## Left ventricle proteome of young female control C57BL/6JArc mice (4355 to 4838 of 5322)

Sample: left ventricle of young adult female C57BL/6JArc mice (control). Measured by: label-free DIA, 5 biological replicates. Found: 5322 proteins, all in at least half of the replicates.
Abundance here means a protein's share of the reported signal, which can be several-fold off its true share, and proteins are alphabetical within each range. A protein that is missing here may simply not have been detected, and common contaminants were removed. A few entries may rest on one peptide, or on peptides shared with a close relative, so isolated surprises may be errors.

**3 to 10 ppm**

- Abhd5
- Abtb2
- Acp2
- Adgrl2
- Adpgk
- Akap9
- Alkbh6
- Alox12
- Anapc4
- Ankrd40
- Ankzf1
- Ap1s1
- Ap4m1
- Arap3
- Arg1
- Arhgap18
- Arhgap21
- Arhgap27
- Ark2n
- Atg7
- Atp12a
- Atpsckmt
- Aup1
- Bche
- Bloc1s1
- Borcs7
- C1qtnf9
- Casp6
- Ccdc43
- Ccdc88c
- Cdc123
- Cdc73
- Cdhr2
- Cdk11b
- Cdkn2aip
- Cert1
- Cggbp1
- Chac2
- Chmp7
- Clcn7
- Clec10a
- Clip2
- Cnot7
- Cnpy3
- Commd2
- Commd7
- Crls1
- Cryzl2
- Csk
- Ctbp2
- Ctdsp1
- Ctr9
- Cyb5d2
- Dab2ip
- Derpc
- Dgkz
- Dlgap4
- Dnajc10
- Dnajc25
- Dok7
- Dym
- Dynlt1
- Eif2d
- Elp4
- Emilin1
- Eral1
- Exoc6
- Exog
- Exosc1
- Exosc10
- Exosc2
- Exosc5
- Fam3c
- Farp1
- Fbxo3
- Fbxo30
- Fnbp1
- Fnbp1l
- Fntb
- Fundc1
- Gabpa
- Galns
- Gcc2
- Gipc3
- Gltp
- Gnpnat1
- Golga7
- Grb10
- Grn
- Gspt2
- Gtf2a1
- Gtpbp10
- H2-Ab1
- Hpd
- Htt
- Ikbkb
- Iqgap2
- Itch
- Itfg2
- Itgb3
- Klhl9
- Kxd1
- Las1l
- Lgals8
- Lmod1
- Lrch1
- Lsm14a
- Lsm14b
- Luzp1
- Lyve1
- Map1a
- Map3k4
- Mast4
- Mbd2
- Mcf2l
- Mef2d
- Mfap1a/Mfap1b
- Mical2
- Mief2
- Mlst8
- Mocs2
- Mre11
- Mrto4
- Mtmr2
- Mtrex
- Mttp
- Myl11
- Ncbp1
- Nckap1l
- Ndrg3
- Ndufa4l2
- Nemf
- Nfkb2
- Nfkbia
- Nipsnap3b
- Nob1
- Nolc1
- Npvf
- Nr2f6
- Nras
- Nudcd1
- Nup210
- Nup62
- Ociad2
- Ogfod3
- Ormdl1
- Ormdl3
- Oxld1
- Ig kappa chain V-VI region NQ2-17.4.1 (P04940)
- Pafah1b3
- Paox
- Papss2
- Paqr4
- Pcolce
- Pex5
- Pex6
- Phactr4
- Phf5a
- Pigu
- Plek
- Plekho2
- Plpp6
- Plrg1
- Plxnb1
- Pofut1
- Ppfia2
- Ppp3cc
- Prcp
- Prkd2
- Prrc1
- Ptdss1
- Ptpn2
- Uncharacterized protein C19orf47 homolog (Q8R3Y5)
- Qrich1
- Rap2b
- Rbm15
- Rbm5
- Rdh10
- Reps1
- Reps2
- Rfesd
- Rflnb
- Rgcc
- Rmdn2
- Rnf181
- Rnf207
- Rogdi
- Rpa3
- Rufy3
- Rxrg
- Scarb1
- Sdf2
- Sesn1
- Sf3b4
- Sigirr
- Sil1
- Slc41a3
- Slc44a1
- Sltm
- Smap
- Smarca2
- Smarcd2
- Smarcd3
- Smarce1
- Smoc2
- Smpd4
- Sntb1
- Spast
- Spryd7
- Sult1a1
- Susd2
- Svip
- Swap70
- Sympk
- Synm
- Taf7
- Tap1
- Tbc1d17
- Tbk1
- Tdrkh
- Tgtp2/Tgtp1
- Tm9sf1
- Tmem87a
- Tnrc6b
- Trafd1
- Trim63
- Trp53i11
- Tubgcp3
- Txlna
- Uaca
- Ube4b
- Ubr1
- Uevld
- Ugdh
- Umps
- Unc119b
- Uprt
- Urgcp
- Wdr45b
- Wdr7
- Xpo4
- Xrn1
- Zbtb20
- Zc2hc1a
- Zc3hav1
- Zfyve1
- Znf326
- Znf706
- Zng1
- Znrd2
- Zzef1

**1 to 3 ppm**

- Abca7
- Adck5
- Add2
- Agap3
- Ahcyl2
- Akap8
- Ampd2
- Angel2
- Ap3s1
- Apob
- Arfgef1
- Arid1b
- Arl15
- Atp2c1
- Bin1
- Bloc1s5
- Bri3
- Bud31
- Camsap1
- Cant1
- Cd82
- Cdc40
- Cdk6
- Cfdp1
- Chlsn
- COA4
- Cog1
- Cog2
- Col14a1
- Commd6
- Coro2b
- Cpb2
- Creld2
- Crp
- Crybg3
- Ctps2
- Cul7
- Cux1
- Cyp51a1
- Ddx46
- Dhx36
- Ece1
- Eipr1
- Elmo2
- Elp3
- Emc9
- Emilin2
- Erbin
- Erg
- Erlec1
- Fam210b
- Fbp1
- Fcer1g
- Frmd8
- Fsd1l
- Fto
- Gamt
- Gba2
- Gfpt2
- Ggact
- Gid8
- Gigyf2
- Golt1b
- Gorasp1
- Gosr2
- Gramd4
- Gtf3c5
- Gtpbp4
- Gypc
- Hacl1
- Heatr5a
- Hgd
- Hgsnat
- Hp
- Icmt
- Ifit1
- Igf2bp2
- Il6st
- Inpp4a
- Irf2bp2
- Islr
- Itgb5
- Jmy
- Jpt2
- Kif21a
- Klhdc4
- Kti12
- L1cam
- Larp4
- Lmbrd1
- Lrrfip1
- Ltn1
- Mad1l1
- Maea
- Man2b1
- Map1lc3b
- Map4k5
- Mapkapk3
- Masp1
- Matn2
- Mettl15
- Mgme1
- Mpp7
- Msrb1
- Mthfd2l
- Mthfs
- Mtmr1
- Mtrf1
- Mvk
- Myd88
- Myo1e
- Nagpa
- Nck2
- Nelfb
- Nhp2
- Nop10
- Nostrin
- Nova2
- Ntan1
- Ntn1
- Ntpcr
- Nubp1
- Nup160
- Nxf1
- Osbpl2
- Osgepl1
- Ig kappa chain V-II region 7S34.1 (P01630)
- Ig kappa chain V-III region PC 7175 (P01671)
- P3h1
- Pacs2
- Parp10
- Pbld2
- Pcmtd2
- Pcnt
- Pdcd4
- Pdss1
- Pdss2
- Pdxp
- Pef1
- Pelp1
- Pex1
- Pex13
- Phaf1
- Phgdh
- Phospho2
- Pip5k1c
- Plekhb2
- Plscr1
- Plvap
- Polr2g
- Pon2
- Ppm1j
- Ppp1r11
- Ppp1r18
- Ppp1r21
- Prkcd
- Prkce
- Prpf31
- Ptprg
- Pum2
- UPF0690 protein C1orf52 homolog (Q9CWU4)
- Rab13
- Rabep2
- Rabgef1
- Rac2
- Ralgapa1
- Ranbp9
- Rbck1
- Rbfa
- Rbks
- Rbp7
- Rcn3
- Rel
- Rnase4
- Rnf213
- Rpap1
- Ryr1
- Safb2
- Sec14l2
- Selenoh
- Selenom
- Selenop
- Serinc1
- Setd6
- Sf3a2
- Sfxn4
- Sh2d4b
- Shoc2
- Sike1
- Slc25a19
- Slc26a6
- Slc35e1
- Slc38a2
- Slc6a2
- Slc9a6
- Smndc1
- Snap91
- Snrpe
- Srpk3
- Ssu72
- Stambp
- Stk25
- Stx2
- Syp
- Syvn1
- Szrd1
- Tango6
- Tapbpl
- Tcn2
- Tdp2
- Tdrd3
- Tfeb
- Thg1l
- Tm4sf1
- Tmem245
- Tpcn1
- Tssc4
- Tut7
- Ube2e3
- Ube2j1
- Ube2j2
- Ubtd1
- Usp46
- Vps50
- Vps51
- Vti1a
- Wdr44
- Wdr82
- Ypel5
- Zc3hc1
- Zer1
- Zw10
- Zyg11b